## Snx18 (Sorting nexin-18), Mus musculus [Q91ZR2]

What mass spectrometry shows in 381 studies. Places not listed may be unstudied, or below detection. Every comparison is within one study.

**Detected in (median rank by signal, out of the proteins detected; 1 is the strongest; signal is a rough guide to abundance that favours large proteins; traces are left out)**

- peritoneal fluid  #80 of 160 (1 study)
- aortic root  #390 of 2400 (1 study)
- cultured microglia  #900 of 7000 (1 study)
- thoracic aorta  #1100 of 7900 (1 study)
- liver endothelial cells  #770 of 4100 (1 study)
- liver sinusoidal endothelial cells  #1000 of 6500 (1 study)
- MH22a cells  #1100 of 6300 (1 study)
- aorta  #870 of 3600 (5 studies, 180 to 1500)
- spinal cord macrophages  #1400 of 8400 (1 study)
- microglia  #1200 of 6100 (8 studies, middle half 940 to 1300)
- NSC-34 cells  #1300 of 6300 (1 study)
- glomeruli  #1700 of 9700 (1 study)
- hepatoma cells  #1600 of 8600 (1 study)
- lens  #1000 of 3100 (2 studies, 900 to 1200)
- BMA3.1A7 cells  #1400 of 5500 (1 study)
- late 2-cell embryo  #1400 of 5200 (2 studies, 1300 to 1400)
- Hepa 1-6 cells  #1500 of 6100 (2 studies, 700 to 2300)
- MII oocytes  #1400 of 5200 (2 studies, 1300 to 1400)
- natural killer cells  #1300 of 4600 (2 studies)
- bone marrow neutrophils  #1300 of 4100 (2 studies, 890 to 1600)
- calvarial osteoblasts  #1400 of 4800 (1 study)
- orthotopic ovarian tumor  #600 of 930 (1 study)
- cardiac outflow tract  #1600 of 6200 (1 study)
- cortical astrocytes  #1600 of 6500 (1 study)
- late 1-cell embryo  #1400 of 5200 (2 studies)
- mini-oocytes  #1600 of 6000 (1 study)
- podocytes  #1500 of 5500 (2 studies, 1100 to 1900)
- oocytes  #1200 of 3600 (4 studies, 950 to 2400)
- pericytes  #1500 of 5000 (1 study)
- skin fibroblasts  #1500 of 5400 (1 study)
- Th17 cells  #1700 of 6000 (1 study)
- kidney abscess (Mus musculus with Staphylococcus aureus)  #1000 of 2100 (1 study)
- inhibitory forebrain neurons  #1400 of 3800 (1 study)
- primary myoblasts  #1700 of 6000 (1 study)
- dorsal root ganglion  #2000 of 7900 (3 studies, 1500 to 2800)
- ovary  #1900 of 6900 (2 studies, 1300 to 2500)
- superior mesenteric artery  #1100 of 2400 (1 study)
- synovial fluid cells  #1300 of 3100 (1 study)
- AML cells  #1700 of 5600 (1 study)
- mesangial cells  #1400 of 3500 (1 study)
- nucleus pulposus  #1500 of 4300 (1 study)
- MEF cells  #1700 of 5100 (1 study)
- sciatic nerve  #1900 of 6400 (5 studies, 1300 to 2400)
- B16-F10 cells  #2100 of 7400 (1 study)
- GT1-7 cells  #1600 of 4200 (1 study)
- lens fiber cells  #1200 of 2300 (1 study)
- cecal submucosal edema  #1200 of 2100 (1 study)
- astrocytes  #2200 of 6800 (2 studies, 970 to 3400)
- blood myeloid cells  #2100 of 6000 (1 study)
- peritoneal macrophages  #2200 of 6800 (1 study)
- dorsal root ganglion macrophages  #1200 of 1900 (1 study)
- N9 microglia  #2200 of 6300 (1 study)
- splenic red pulp macrophages  #2200 of 6400 (1 study)
- lung fibroblasts  #2300 of 7100 (1 study)
- LM3 cells  #2100 of 5800 (1 study)
- lung neutrophils  #1800 of 4000 (2 studies, 1300 to 2300)
- gonadal adipose tissue  #2300 of 6400 (1 study)
- subcutaneous white adipose tissue  #2200 of 6100 (3 studies, 1900 to 2500)
- lung  #2200 of 6000 (16 studies, middle half 1900 to 2600)
- forebrain  #2500 of 7600 (1 study)
- blood progenitor cells  #2600 of 8300 (1 study)
- tenocytes  #2200 of 6200 (1 study)
- J774A.1 cells  #2200 of 5900 (1 study)
- bone marrow-derived dendritic cells (Mus musculus with Murine coronavirus)  #1500 of 2600 (1 study)
- full-grown oocytes  #1800 of 3800 (2 studies, 1600 to 2100)
- fibroblasts  #2400 of 6400 (2 studies, 1800 to 2900)
- mIMCD3 cells  #2200 of 5400 (1 study)
- glomerulus  #2100 of 5100 (4 studies, 1600 to 2700)
- oocytes and preimplantation embryos  #1500 of 2600 (1 study)
- granulosa cells  #1700 of 3200 (1 study)
- intestine  #2600 of 7600 (3 studies, 2400 to 4000)
- bone marrow-derived dendritic cells  #1500 of 2600 (1 study)
- C2C12 cells  #2400 of 6100 (2 studies, 2100 to 2600)
- stomach  #2700 of 7700 (3 studies, 2500 to 2700)
- spleen  #2600 of 7500 (9 studies, middle half 2100 to 3000)
- kidney  #2300 of 5800 (18 studies, middle half 1900 to 2800)
- spinal cord neural stem cells  #2300 of 5400 (1 study)
- embryonic fibroblasts  #2500 of 6400 (17 studies, middle half 1900 to 2800)
- embryo head  #2700 of 7400 (1 study)
- spermatogonia  #2400 of 5900 (2 studies, 1900 to 2900)
- olfactory bulb  #2200 of 5200 (2 studies, 2200 to 2300)
- muscle stem cells  #2400 of 5900 (2 studies, 1300 to 3500)
- bone marrow monocytes  #2000 of 4100 (1 study)
- epididymal white adipose tissue  #2500 of 6200 (3 studies, 1600 to 3800)
- iKras PDAC cells  #2300 of 5100 (1 study)
- cortical thymic epithelial cells  #1700 of 2900 (1 study)
- bone marrow  #2800 of 7600 (2 studies, 2600 to 3000)
- spinal cord stem cell cultures  #2300 of 4900 (1 study)
- pancreas  #2800 of 7400 (2 studies, 2400 to 3200)
- preosteoclasts  #2400 of 5600 (1 study)
- bone marrow-derived macrophages  #2600 of 6200 (5 studies, 1900 to 2800)
- 1-cell embryo  #1700 of 2500 (1 study)
- embryo  #2500 of 5400 (2 studies, 1400 to 3600)
- skeletal muscle  #2800 of 6500 (3 studies, 2200 to 5600)
- pancreatic cancer cells  #2900 of 7100 (1 study)
- lineage-negative bone marrow cells  #2200 of 4000 (1 study)
- posterior presomitic mesoderm  #3000 of 7400 (1 study)
- immortalized macrophages  #2500 of 4900 (1 study)
- kidney medullary cells  #2300 of 4200 (1 study)
- NIH-3T3 cells  #2500 of 4900 (5 studies, 2100 to 2600)
- cerebellum  #2900 of 6600 (5 studies, 2400 to 3800)
- B cells  #3100 of 7500 (1 study)
- retina  #3100 of 7300 (3 studies, 2900 to 4400)
- Hoxb8-derived macrophages  #2600 of 5100 (2 studies, 2400 to 2700)
- visceral adipose tissue  #3400 of 8700 (1 study)
- skin  #2700 of 5400 (2 studies, 1800 to 3600)
- reprogrammed hepatocytes  #2200 of 3800 (1 study)
- neuroblastoma tumor  #3300 of 8200 (2 studies, 2300 to 4300)
- quadriceps muscle  #2300 of 4000 (1 study)
- kidney tubules  #2800 of 6100 (2 studies, 2600 to 3100)
- paw skin  #3100 of 6900 (2 studies, 2600 to 3500)
- blastocyst  #2700 of 5200 (2 studies, 2000 to 3400)
- femur  #3000 of 6200 (1 study)
- heart left ventricle  #2700 of 5100 (1 study)
- soleus muscle  #2600 of 4800 (3 studies, 2600 to 3200)
- kidney glomerulus  #3600 of 8800 (1 study)
- Th2 cells  #3200 of 7200 (2 studies, 2400 to 4000)
- somites  #3300 of 7500 (1 study)
- C2C12 myotubes  #2400 of 3800 (3 studies, 1500 to 4100)
- embryonic stem cells  #2800 of 5300 (20 studies, middle half 2500 to 3300)
- colon  #3500 of 8200 (4 studies, 1700 to 5400)
- NCU10K cells  #2300 of 3600 (1 study)
- brain endothelial cells  #2900 of 5500 (3 studies, 2100 to 3000)
- muscle-tendon junction  #2300 of 3400 (1 study)
- AML12 cells  #2400 of 3700 (1 study)
- gonadal white adipocytes  #3400 of 7600 (1 study)
- circle of Willis  #2500 of 4000 (1 study)
- alveolar macrophages  #2500 of 4000 (1 study)
- small cell lung cancer cells  #3000 of 5700 (1 study)
- midbrain  #2800 of 5100 (1 study)
- muscle  #2400 of 3500 (1 study)
- anterior presomitic mesoderm  #3500 of 7500 (1 study)
- hippocampal neurons  #3400 of 7300 (2 studies, 2600 to 4300)
- CLU177 cells  #2600 of 4100 (1 study)
- cortical neurons  #3200 of 6200 (4 studies, 2500 to 3700)
- hematopoietic progenitor cells  #3300 of 6600 (1 study)
- pluripotent stem cells  #3400 of 7000 (1 study)
- hippocampus  #3300 of 6600 (11 studies, middle half 3100 to 4300)
- forearm bone  #3300 of 6400 (1 study)
- brown adipose tissue  #3200 of 6000 (4 studies, 1900 to 3600)
- lung tumor  #2800 of 4400 (1 study)
- adipose tissue  #3300 of 6500 (1 study)
- tendon  #2500 of 3600 (1 study)
- calvaria  #2800 of 4600 (1 study)
- pancreatic islets  #3600 of 7200 (4 studies, 3000 to 3700)
- immortalized bone marrow-derived macrophages  #3000 of 5100 (3 studies, 1700 to 4200)
- Hoxb8-derived neutrophils  #2700 of 3900 (1 study)
- thalamus  #4000 of 8800 (1 study)
- testis  #3800 of 7800 (4 studies, 3400 to 4500)
- small intestine  #3600 of 6900 (1 study)
- heart  #2900 of 4500 (11 studies, middle half 2100 to 3200)
- cortical cultures (Mus musculus with Human alphaherpesvirus 1)  #2800 of 4100 (1 study)
- pelvis  #3400 of 6100 (1 study)
- liver  #3400 of 6300 (34 studies, middle half 2600 to 3900)
- nucleus accumbens  #3200 of 5400 (1 study)
- diaphragm  #3400 of 6100 (1 study)
- γδT17 cells  #3400 of 6100 (1 study)
- striatum  #3700 of 7200 (4 studies, 3300 to 5100)
- head  #3300 of 5800 (1 study)
- MIN6 cells  #4000 of 8300 (1 study)
- large intestine  #3800 of 7300 (1 study)
- left ventricle  #3100 of 4800 (3 studies, 3100 to 3600)
- IMG microglial cells  #4000 of 7700 (2 studies, 3900 to 4100)
- activated CD4+ T cells  #3200 of 4800 (1 study)
- right ventricle  #3200 of 4800 (2 studies, 3100 to 3200)
- T cells  #4000 of 7400 (1 study)
- BV-2 cells  #3600 of 6200 (3 studies, 1100 to 3700)
- naive CD4+ T cells  #3100 of 4500 (1 study)
- thymus  #4200 of 7900 (2 studies, 4100 to 4200)
- subcutaneous adipose tissue  #4400 of 8700 (1 study)
- colon epithelial cells  #3300 of 4700 (1 study)
- hepatocytes  #4000 of 7100 (2 studies, 3300 to 4800)
- hypothalamus  #3900 of 6600 (2 studies, 2900 to 5000)
- primary neurons  #4600 of 9200 (1 study)
- mast cells  #3900 of 6600 (1 study)
- proximal colon  #3800 of 5900 (1 study)
- prefrontal cortex  #3900 of 6300 (2 studies, 3700 to 4100)
- brain  #4100 of 6700 (19 studies, middle half 2900 to 4500)
- neural stem cells  #4000 of 6500 (2 studies, 2600 to 5500)
- CD4+ T cells  #4200 of 7100 (5 studies, 3000 to 4700)
- lung adenocarcinoma cells  #3800 of 5500 (1 study)
- ileum  #4000 of 6100 (1 study)
- cerebral cortex  #4400 of 7000 (5 studies, 3100 to 4800)
- CGR8 cells  #4100 of 6000 (1 study)
- CD8+ T cells  #4600 of 7200 (4 studies, 4300 to 5500)
- lymph node T cells  #4600 of 7000 (1 study)
- mammary xenograft tumor (Homo sapiens with Mus musculus)  #5000 of 8100 (1 study)
- cytotoxic T cells  #4500 of 6700 (4 studies, 4200 to 4700)

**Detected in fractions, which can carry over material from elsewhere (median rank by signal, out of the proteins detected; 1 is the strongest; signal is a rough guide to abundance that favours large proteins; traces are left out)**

- bone marrow neutrophils, neutrophil extracellular traps  #550 of 4600 (1 study)
- cytotoxic T cells, extracellular vesicles  #320 of 1500 (1 study)
- bone marrow neutrophils, neutrophil extracellular traps (Mus musculus with SFTS virus)  #600 of 4200 (1 study)
- embryonic stem cells, chromatin  #1100 of 7900 (1 study)
- bone marrow-derived dendritic cells, phagosomes  #670 of 2300 (1 study)
- lung, nuclear extract  #1400 of 7400 (1 study)
- brain microvessels, microvascular fragments  #1800 of 9100 (1 study)
- kidney, nuclear extract  #1800 of 7200 (1 study)
- C2C12 cells, cytoplasm  #1900 of 6900 (1 study)

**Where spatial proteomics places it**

- plasma membrane  liver

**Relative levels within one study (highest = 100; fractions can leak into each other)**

- mesangial cells 100, podocytes 47, glomerular endothelial cells 20
- MII oocytes 100, late 2-cell embryo 92, late 1-cell embryo 91, 8-cell embryo 83, down to blastocyst 28
- microglia 100, cultured microglia 98, BV-2 cells 7
- kidney 100, lung 77, subcutaneous white adipose tissue 77, gonadal adipose tissue 70, down to large intestine 33
- sciatic nerve 100, paw skin 57, dorsal root ganglion 56, dorsal spinal cord 27
- olfactory bulb 100, cerebellum 72, septum 62, striatum 53, down to frontal cortex 47
- fractions of 4T1 cells: small extracellular vesicles 100, large extracellular vesicles 18, 2800 g pellet 15, blebbisomes 10, down to motile vesicles 7

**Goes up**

- 3T3-L1 adipocytes differentiated in culture; Lactobacillus reuteri lysate vs untreated, day 2 of differentiation: 1.7-fold (n=4)
- splenic CD23+ B cells from mice, purified and stimulated in vitro; TLR9 ligand added vs none, in Rock1 knockout B cells stimulated with anti-IgM and anti-CD40: 1.3-fold (n=4)
- B cells purified from lymph nodes of adult C57BL/6 mice; anti-CD40 (40 h) vs naive: 2.3-fold (n=3)
- B cells purified from lymph nodes of adult C57BL/6 mice; anti-IgM (40 h) vs naive: 1.8-fold (n=3)
- B cells purified from lymph nodes of adult C57BL/6 mice; anti-IgM + anti-CD40 (40 h) vs naive: 2-fold (n=3)
- cytoplasmic fraction of bone marrow cells from INR leukemic mice co-cultured with bone marrow endothelial cells; Compound 27 Elovl1 inhibitor (5 days) vs vehicle: 1.9-fold (n=3)
- bone marrow-derived macrophages from mice; LPS (48 h) vs untreated, wild type: 2.5-fold (n=3)
- C2C12 mouse myotubes; sorafenib vs DMSO: 1.5-fold (n=3)
- primary CD4+ T cells from mice transduced with a Foxk1 vector vs primary CD4+ T cells from mice transduced with an empty vector; FOXK1 overexpression vs empty vector, both activated with CD3/CD28 for 48 h: 1.6-fold (n=4)
- mouse CD8 T cells activated and expanded in culture for 8 days; Dot1l knockout vs wild type: 1.9-fold (n=4)
- mouse CD8 T cells activated and expanded in culture for 8 days; SGC-0946 vs DMSO: 1.7-fold (n=4)
- mouse E14Tg2a embryonic stem cells; 2iL to serum/LIF for 1 day vs 2iL: 1.5-fold (n=3)
- hearts of mice; AAV wild-type Rbm20 vs PBS, in wild-type mice: 1.4-fold (n=4)
- neutrophils differentiated from mouse Hoxb8 cells for 4 days vs mouse Hoxb8 cell-derived progenitors, before differentiation; day 4 neutrophils vs day 0 progenitors, control cells: 2-fold (n=3)
- immortalized adult-derived mouse microglial (IMG) cells; LPS (24 h) vs untreated, in wild type cells: 2.2-fold (n=3)
- immortalized adult-derived mouse microglial (IMG) cells; LPS (24 h) vs untreated, in Kdm5b knockout cells: 1.7-fold (n=3)
- immortalized bone-marrow-derived macrophages from mice; transfected Kdo2-lipid A (1 ng/mL, 24 h) vs untreated: 2.2-fold (n=3)
- immortalized bone-marrow-derived macrophages from mice; Pam3CSK4 priming then transfected Kdo2-lipid A vs untreated: 1.8-fold (n=3)
- immortalized mouse macrophages with CRISPR MARCKS knockout; LPS (24 h) vs untreated, in MARCKS knockout cells: 1.9-fold (n=3)
- whole lenses of postnatal day 1 C57BL/6J mice vs whole lenses of embryonic day 15.5 C57BL/6J mice; postnatal day 1 vs embryonic day 15.5, wild type: 1.3-fold (n=3)
- Lin-negative leukemia stem cells sorted from spleens of leukemic mice; Slc6a6 (TauT) knockout vs wild type: 2.4-fold (n=5)
- livers of 5-week-old HyD-LIR flox/flox mice; hepatocyte-specific HyD-LIR-Venus expression (Alb-Cre) vs HyD-LIR flox/flox control without Cre: 1.8-fold
- cytoplasmic fraction of livers from 3-month-old C57BL/6 mice; hepatocyte-specific Atg7 knockout vs control: 2.1-fold
- mouse macrophages in culture; Neisseria OMVs (50 µg/mL, 24 h) vs PBS: 3.3-fold (n=3)
- cultured primary mouse mast cells; IgE and IL-33 vs untreated: 1.5-fold (n=4)
- allograft tumors of mouse melanoma cells grown in C57BL/6 mice; Ndufs4 knockout vs non-targeting control: 1.5-fold (n=4)
- oocyte-like cells (mini-oocytes) induced in culture from mouse embryonic stem cells vs fully grown oocytes collected from ovaries of mice; 4F mini-oocytes (day 21) vs in vivo fully grown oocytes: 2.1-fold (n=3)
- oocyte-like cells (mini-oocytes) induced in culture from mouse embryonic stem cells vs fully grown oocytes collected from ovaries of mice; 8F mini-oocytes (day 21) vs in vivo fully grown oocytes: 1.9-fold (n=3)
- mouse NIH/3T3 fibroblasts; cycloheximide vs control: 1.6-fold (n=4)
- pancreatic islets of female mice; beta-cell Vps41 knockout vs floxed control: 1.5-fold (n=3)
- testis of six-week-old male C57 mice; NHWD870 (4 mg/kg, 3 weeks) vs untreated: 1.3-fold (n=3)

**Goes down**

- aorta of Ldlr-deficient mice; high-fat diet vs regular chow diet, 6 months: 2-fold (n=4)
- primary B cells from mouse lymph nodes, activated in culture; rapamycin vs no rapamycin, both with anti-IgM + anti-CD40 + IL-4: quantified only in IgM+CD40+IL-4 (n=3)
- CD19+ B cells sorted from lymph nodes of adult C57BL/6 mice; LPS and IL-4 (24 h) vs naive: 2.3-fold (n=3)
- blastocysts from C57BL/6J female x PWK/PhJ male mice, cultured in vitro from 8-cell embryos vs full-grown oocytes of C57BL/6J female mice; blastocyst vs full-grown oocyte: quantified only in Full-grown oocyte (n=2)
- mouse embryonic fibroblasts and early iPSC colonies during reprogramming with Yamanaka factors; CYLD-deficient vs wild-type, day 4 of reprogramming: 1.8-fold (n=3)
- mouse embryonic stem cells (E14TG2a) differentiated towards epiblast-like cells; 48 h of epiblast-like cell induction vs untreated: 2.3-fold (n=4)
- mouse embryonic stem cells (E14TG2a) differentiated towards epiblast-like cells; 72 h of epiblast-like cell induction vs untreated: 2.3-fold (n=4)
- mouse E14Tg2a embryonic stem cells; epiblast-like stem cells (72 h) vs 2iL ground state: 2.4-fold (n=3)
- mouse E14Tg2a embryonic stem cells; 2iL to serum/LIF for 7 days vs 2iL: 2.1-fold (n=3)
- mouse E14Tg2a embryonic stem cells; CHIR99021 only (PD0325901 withdrawn) for 3 days vs 2iL: 1.9-fold (n=3)
- epiblast-like cells differentiated for 48 h from mouse J1 embryonic stem cells vs naive mouse J1 embryonic stem cells cultured in 2i/LIF; epiblast-like cells (48 h differentiation) vs naive embryonic stem cells, both wild type: 2.3-fold (n=3)
- intestinal epithelial cells isolated from the colon of mice; wild-type Citrobacter rodentium infection vs uninfected: 1.4-fold (n=2)
- extracellular vesicles from J774 mouse macrophage cultures; Coxiella burnetii infection vs uninfected: 2.6-fold
- kidney of C57BL/6J mice; 4 weeks vs 1 week of age: 1.8-fold (n=10)
- whole lenses of postnatal day 1 C57BL/6J mice; K6W-Ub transgenic vs wild type, at postnatal day 1: 1.9-fold (n=3)
- liver of C57BL/6J mice; 4 weeks vs 1 week of age: 1.7-fold (n=10)
- CD11b-positive microglia isolated from cerebrum of mice; APP NL-G-F knock-in vs wild type, 6 months old: 1.7-fold (n=3)
- CD11b-positive microglia isolated from cerebrum of mice; APP NL-G-F knock-in vs wild type, 12 months old: 2.5-fold (n=3)
- primary hepatocytes isolated from liver of adult male C57BL/6NTac mice and 2D-cultured vs liver of adult male C57BL/6NTac mice; 24 h 2D culture of primary hepatocytes vs whole liver: 2.9-fold (n=8)
- sorted male germ cells from mouse testis; zygotene vs leptotene spermatocytes: 2.4-fold (n=3)

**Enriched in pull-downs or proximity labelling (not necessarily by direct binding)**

- anti-FLAG pull-downs from mouse C2C12 myotubes expressing FLAG-C18ORF25 vs anti-FLAG pull-downs from mouse C2C12 myotubes expressing FLAG-GFP; FLAG-C18ORF25 pull-down vs FLAG-GFP alone, basal state: 2-fold (n=4)
- Strep-Tactin pull-downs from long-term expanded primary CD4+ T cells of C57BL/6 mice; CD6-Strep-tag pull-down vs untagged wild-type control, both unstimulated: quantified only in CD6 unstimulated (n=5)
- Strep-Tactin pull-downs from long-term expanded primary CD4+ T cells of C57BL/6 mice; CD6-Strep-tag pull-down vs untagged wild-type control, both stimulated 30 s with anti-CD3 and anti-CD4: quantified only in CD6 30 s (n=11)
- Strep-Tactin pull-downs from long-term expanded primary CD4+ T cells of C57BL/6 mice; CD6-Strep-tag pull-down vs untagged wild-type control, both treated 300 s with pervanadate: quantified only in CD6 pervanadate (n=9)
- biotinylated proteins captured from hippocampal CA1 of mice; PSD95-TurboID in stratum radiatum vs control TurboID: quantified only in Stratum radiatum (n=4)
- GFP-Trap pull-downs from N-WASP CRISPR knockout mouse KPC pancreatic cancer cells stably expressing GFP or GFP-N-WASP; GFP-N-WASP pull-down vs GFP alone, both stimulated with LPA for 15 min: 15-fold (n=3)
- streptavidin pull-downs of TurboID-biotinylated proteins from mouse N2a neuroblastoma cells stably expressing TurboID, labelled with 50 µM biotin for 30 min; BIN1 isoform 1-TurboID vs cytosolic TurboID proximity labeling: 3.6-fold (n=3)

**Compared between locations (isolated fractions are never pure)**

- extracellular vesicles from mouse 4T1 breast cancer cells; MoVes vs small EVs: 12-fold lower (n=3)
- extracellular vesicles from mouse 4T1 breast cancer cells; MoVes vs large EVs: 2.7-fold lower (n=3)
- Mus musculus; cerebellum vs frontal cortex: 1.5-fold higher (n=8)
- Mus musculus; dorsal spinal cord vs dorsal root ganglia: 2-fold lower (n=6)
- Mus musculus; kidney vs brain: 1.6-fold higher (n=2)
- Mus musculus nuclear extract; kidney vs liver, ZT4: 1.7-fold higher (n=3)
- Mus musculus nuclear extract; kidney vs liver, ZT7: 2.2-fold higher (n=3)
- Mus musculus nuclear extract; kidney vs liver, ZT10: 2.1-fold higher (n=3)
- Mus musculus; abscess vs cortex, 4 days post infection: quantified only in Abscess 4 dpi (n=3)
- Mus musculus nuclear extract; lung vs liver, ZT7: 1.9-fold higher (n=3)
- Mus musculus nuclear extract; lung vs liver, ZT10: 2.3-fold higher (n=3)
- Mus musculus; mesangial cells vs endothelial cells: 4.7-fold higher (n=5)
- Mus musculus; pDC vs cDC1: 10-fold higher (n=4)
- Mus musculus; pDC vs cDC2: 7.4-fold higher (n=4)
- Mus musculus; podocytes vs endothelial cells: 2.1-fold higher (n=5)
- Mus musculus T-cell blasts; exosomes vs parental cell lysate: quantified only in CD8 exosomes (n=3)

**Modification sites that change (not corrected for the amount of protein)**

- S193 phosphorylation (Q91ZR2): 3T3-L1 adipocytes differentiated in culture from fibroblasts; insulin stimulation vs no insulin, both untreated: 1.6-fold lower (n=4)
- S193 phosphorylation (Q91ZR2): mouse 3T3-L1 adipocytes differentiated in culture; dexamethasone vs untreated, both insulin-stimulated: 1.5-fold lower (n=4)
- S193 phosphorylation (Q91ZR2): mouse 3T3-L1 adipocytes differentiated in culture; dexamethasone vs untreated, both unstimulated: 1.6-fold lower (n=4)
- S193 phosphorylation (Q91ZR2): hippocampus of adult male C57BL/6N mice; pilocarpine-induced status epilepticus vs mock treatment, both 24 h after, diazepam given to both: 1.6-fold higher (n=4)
- S20 phosphorylation (Q91ZR2): ULK1/ULK2 double knockout mouse embryonic fibroblasts; human ULK1 re-expression vs vector control, both starved in HBSS: 2.2-fold higher (n=5)
- S20 phosphorylation (Q91ZR2): quiescent primary lung fibroblasts from mice, grown to confluence in culture; 32 °C vs 37 °C, both in 350 mOsm/l medium: 1.4-fold lower (n=2)
- S20 phosphorylation (Q91ZR2): mouse NIH3T3 cell clones stably expressing human Erk1; day 3 vs day 1 after plating, wild-type Erk1: 2.2-fold lower (n=3)